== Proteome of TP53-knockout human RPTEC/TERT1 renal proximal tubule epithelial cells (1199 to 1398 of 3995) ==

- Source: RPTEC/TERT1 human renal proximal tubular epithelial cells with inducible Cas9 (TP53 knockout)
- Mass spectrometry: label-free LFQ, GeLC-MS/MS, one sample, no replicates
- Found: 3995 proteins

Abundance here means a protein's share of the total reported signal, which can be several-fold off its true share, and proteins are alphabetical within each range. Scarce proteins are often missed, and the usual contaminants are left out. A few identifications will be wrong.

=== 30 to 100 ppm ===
ABCF2 (ATP-binding cassette sub-family F member 2); ACACA/ACACB (Acetyl-CoA carboxylase 1); ACSL1/ACSL6 (Long-chain-fatty-acid--CoA ligase 1); ACSL3 (Fatty acid CoA ligase Acsl3); ACTL6A/ACTL6B (Actin-like protein 6A); ADD3 (Gamma-adducin); ADK (Adenosine kinase); AGRN (Agrin); AHCYL1 (S-adenosylhomocysteine hydrolase-like protein 1); AHNAK2 (Protein AHNAK2); AIFM1 (Apoptosis-inducing factor 1, mitochondrial); ALDH16A1 (Aldehyde dehydrogenase family 16 member A1); AP1G1 (AP-1 complex subunit gamma-1); AP2A2 (AP-2 complex subunit alpha-2); AP2M1 (AP-2 complex subunit mu); AP3D1 (AP-3 complex subunit delta-1); ARHGAP29 (Rho GTPase-activating protein 29); ARHGEF2 (Rho guanine nucleotide exchange factor 2); ARL6IP1 (ADP-ribosylation factor-like protein 6-interacting protein 1); ARL6IP5 (PRA1 family protein 3); ATP1B1 (Sodium/potassium-transporting ATPase subunit beta-1); ATP5F1C (ATP synthase F(1) complex subunit gamma, mitochondrial); ATP6V0D1 (V-type proton ATPase subunit d 1); ATP6V1E1/ATP6V1E2 (V-type proton ATPase subunit E 1); BAG6 (Large proline-rich protein BAG6); BLVRB (Flavin reductase (NADPH)); BOLA2 (BolA-like protein 2).
BYSL (Bystin); CASP3 (Caspase-3); CAVIN3 (Caveolae-associated protein 3); CBR3 (Carbonyl reductase [NADPH] 3); CCDC124 (Coiled-coil domain-containing protein 124); CD151 (CD151 antigen); CDH13 (Cadherin-13); CDH2 (Cadherin-2); CENPF (Centromere protein F); CHCHD2/CHCHD2P9 (Coiled-coil-helix-coiled-coil-helix domain-containing protein 2); CHD1 (Chromodomain-helicase-DNA-binding protein 1); CHERP (Calcium homeostasis endoplasmic reticulum protein); CHMP4B (Charged multivesicular body protein 4b); CIAPIN1 (Anamorsin); CLTB (Clathrin light chain B); CLUH/PCDHAC2 (Clustered mitochondria protein homolog); CNOT1 (CCR4-NOT transcription complex subunit 1); CNP (2',3'-cyclic-nucleotide 3'-phosphodiesterase); COL12A1 (Collagen alpha-1(XII) chain); COL18A1 (Collagen alpha-1(XVIII) chain); COPS2 (COP9 signalosome complex subunit 2); COPS5 (COP9 signalosome complex subunit 5); COPS6 (COP9 signalosome complex subunit 6); CPD (Carboxypeptidase D); CPOX (Oxygen-dependent coproporphyrinogen-III oxidase, mitochondrial); CPSF6 (Cleavage and polyadenylation specificity factor subunit 6); CRK (Adapter molecule crk).
CRTAP (Cartilage-associated protein); CUL1 (Cullin-1); CUL2 (Cullin-2); CYB5B (Cytochrome b5 type B); CYRIB (CYFIP-related Rac1 interactor B); DCTPP1 (dCTP pyrophosphatase 1); DDAH1 (N(G),N(G)-dimethylarginine dimethylaminohydrolase 1); DDX19A/DDX19B (ATP-dependent RNA helicase DDX19A); DFFA (DNA fragmentation factor subunit alpha); DIS3 (Exosome complex exonuclease RRP44); DLG1/DLG2 (Disks large homolog 1); DNAJB11 (DnaJ homolog subfamily B member 11); DNAJC3 (DnaJ homolog subfamily C member 3); DNAJC9 (DnaJ homolog subfamily C member 9); DPP4 (Dipeptidyl peptidase 4); DSG2 (Desmoglein-2); DUSP3 (Dual specificity protein phosphatase 3); EBP (3-beta-hydroxysteroid-Delta(8),Delta(7)-isomerase); EIF4A2 (Eukaryotic initiation factor 4A-II); ENAH (Protein enabled homolog); ERAP2 (Endoplasmic reticulum aminopeptidase 2); ERLIN2 (Erlin-2); FAF2 (FAS-associated factor 2); FAM162A (Protein FAM162A); FKBP10 (Peptidyl-prolyl cis-trans isomerase FKBP10); FLOT2 (Flotillin-2); GGH (Gamma-glutamyl hydrolase).
GIGYF2 (GRB10-interacting GYF protein 2); GLB1/GLB1L (Beta-galactosidase); GNS (N-acetylglucosamine-6-sulfatase); GOLIM4 (Golgi integral membrane protein 4); GPX4 (Phospholipid hydroperoxide glutathione peroxidase GPX4); GRPEL1 (GrpE protein homolog 1, mitochondrial); GSDME (Gasdermin-E); GSTK1 (Glutathione S-transferase kappa 1); GTF2F2 (General transcription factor IIF subunit 2); HEXA (Beta-hexosaminidase subunit alpha); HMGB3 (High mobility group protein B3); IDE (Insulin-degrading enzyme); IDH3A (Isocitrate dehydrogenase [NAD] subunit alpha, mitochondrial); IFI16/PYHIN1 (Gamma-interferon-inducible protein 16); IPO9 (Importin-9); IQGAP3 (Ras GTPase-activating-like protein IQGAP3); ITGA5 (Integrin alpha-5); KANK2 (KN motif and ankyrin repeat domain-containing protein 2); KIF23 (Kinesin-like protein KIF23); KLC1 (Kinesin light chain 1); LRBA (Lipopolysaccharide-responsive and beige-like anchor protein); LYPLA1 (Acyl-protein thioesterase 1); MARCKS (Myristoylated alanine-rich C-kinase substrate); MICAL2 ([F-actin]-monooxygenase MICAL2); MOGS (Mannosyl-oligosaccharide glucosidase); MRPL12 (Large ribosomal subunit protein bL12m); MTAP (S-methyl-5'-thioadenosine phosphorylase).
MYBBP1A (Myb-binding protein 1A); MYG1 (MYG1 exonuclease); NAT10 (RNA cytidine acetyltransferase); NCBP1 (Nuclear cap-binding protein subunit 1); NDUFA4 (Cytochrome c oxidase subunit NDUFA4); NDUFB4 (NADH dehydrogenase [ubiquinone] 1 beta subcomplex subunit 4); NEDD8 (Ubiquitin-like protein NEDD8); NEFL (Neurofilament light polypeptide); NHP2 (H/ACA ribonucleoprotein complex subunit 2); NIFK (MKI67 FHA domain-interacting nucleolar phosphoprotein); NMT1 (Glycylpeptide N-tetradecanoyltransferase 1); NSF (Vesicle-fusing ATPase); NUFIP2 (FMR1-interacting protein NUFIP2); NUP107 (Nuclear pore complex protein Nup107); NUP133 (Nuclear pore complex protein Nup133); NUP205 (Nuclear pore complex protein Nup205); NUP214 (Nuclear pore complex protein Nup214); OCIAD1 (OCIA domain-containing protein 1); PAFAH1B2 (Platelet-activating factor acetylhydrolase IB subunit alpha2); PAFAH1B3 (Platelet-activating factor acetylhydrolase IB subunit alpha1); PDS5A (Sister chromatid cohesion protein PDS5 homolog A); PEPD (Xaa-Pro dipeptidase); PFDN5 (Prefoldin subunit 5); PFKM (ATP-dependent 6-phosphofructokinase, muscle type); PICALM/SNAP91 (Phosphatidylinositol-binding clathrin assembly protein); PLAA (Phospholipase A-2-activating protein); PNPT1 (Polyribonucleotide nucleotidyltransferase 1, mitochondrial).
POLDIP3 (Polymerase delta-interacting protein 3); PPA2 (Inorganic pyrophosphatase 2, mitochondrial); PPP1R14B (Protein phosphatase 1 regulatory subunit 14B); PSMB3 (Proteasome subunit beta type-3); PSMB8 (Proteasome subunit beta type-8); PSMD5 (26S proteasome non-ATPase regulatory subunit 5); PTK2 (Focal adhesion kinase 1); PTPA (Serine/threonine-protein phosphatase 2A activator); PTPN12 (Tyrosine-protein phosphatase non-receptor type 12); PXN (Paxillin); RAB18 (Ras-related protein Rab-18); RAB3GAP2 (Rab3 GTPase-activating protein non-catalytic subunit); RAVER1 (Ribonucleoprotein PTB-binding 1); RBM12 (RNA-binding protein 12); RFC4 (Replication factor C subunit 4); RHOC (Rho-related GTP-binding protein RhoC); RO60 (RNA-binding protein RO60); RPA1 (Replication protein A 70 kDa DNA-binding subunit); RPL34 (Large ribosomal subunit protein eL34); RPS27L (Ribosomal protein eS27-like); RPS6KA3/RPS6KA2 (Ribosomal protein S6 kinase alpha-3); RRAS (Ras-related protein R-Ras); RRM1 (Ribonucleoside-diphosphate reductase large subunit); RSL1D1 (Ribosomal L1 domain-containing protein 1); RSU1 (Ras suppressor protein 1); RUFY1/RUFY2 (RUN and FYVE domain-containing protein 1); S100A2 (Protein S100-A2).
SAR1A (Small COPII coat GTPase SAR1A); SEC23IP (SEC23-interacting protein); SEC24C (Protein transport protein Sec24C); SEPTIN10 (Septin-10); SF3B6 (Splicing factor 3B subunit 6); SFXN1 (Sideroflexin-1); SGTA (Small glutamine-rich tetratricopeptide repeat-containing protein alpha); SH3GLB1 (Endophilin-B1); SLC16A3 (Monocarboxylate transporter 4); SNRNP40 (U5 small nuclear ribonucleoprotein 40 kDa protein); SNX2 (Sorting nexin-2); SPART (Spartin); SPATS2L (SPATS2-like protein); SPCS2 (Signal peptidase complex subunit 2); SRM (Spermidine synthase); SRP72 (Signal recognition particle subunit SRP72); SRPRB (Signal recognition particle receptor subunit beta); SSR1 (Translocon-associated protein subunit alpha); SSR4 (Translocon-associated protein subunit delta); SUCLG1 (Succinate--CoA ligase [ADP/GDP-forming] subunit alpha, mitochondrial); SUCLG2 (Succinate--CoA ligase [GDP-forming] subunit beta, mitochondrial); TACC3 (Transforming acidic coiled-coil-containing protein 3); TFG (Protein TFG); TNPO3 (Transportin-3); TOMM20 (Mitochondrial import receptor subunit TOM20 homolog); TOMM70 (Mitochondrial import receptor subunit TOM70); TP53BP1 (TP53-binding protein 1).
TRAPPC3 (Trafficking protein particle complex subunit 3); TSN (Translin); TUBG1/TUBG2 (Tubulin gamma-1 chain); TXNDC17 (Thioredoxin domain-containing protein 17); UCHL3 (Ubiquitin carboxyl-terminal hydrolase isozyme L3); UQCRFS1/UQCRFS1P1 (Cytochrome b-c1 complex subunit Rieske, mitochondrial); USP13 (Ubiquitin carboxyl-terminal hydrolase 13); YLPM1 (YLP motif-containing protein 1); YRDC (Threonylcarbamoyl-AMP synthase); ZC3H15 (Zinc finger CCCH domain-containing protein 15); ZFR (Zinc finger RNA-binding protein).